hsd17b7 – 3-keto-steroid reductase/17-beta-hydroxysteroid dehydrogenase 7 in Danio rerio [Q08BC5]

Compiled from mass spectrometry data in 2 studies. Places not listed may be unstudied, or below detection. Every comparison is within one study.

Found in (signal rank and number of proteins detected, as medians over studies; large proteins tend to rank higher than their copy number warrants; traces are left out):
  liver: no. 2400 of 5200 (1 study)

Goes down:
  day 14 (stationary phase) vs day 8 (exponential phase) — zebrafish PAC2 embryonic cell line cultured cells — 1.7-fold (n=4)
  day 28 (late stationary phase) vs day 4 (early exponential phase) — zebrafish PAC2 embryonic cell line cultured cells — 3.5-fold (n=3)
  day 18 (early stationary phase) vs day 7 (mid-exponential phase) — zebrafish PAC2 embryonic cell line cultured cells — 2.2-fold (n=3)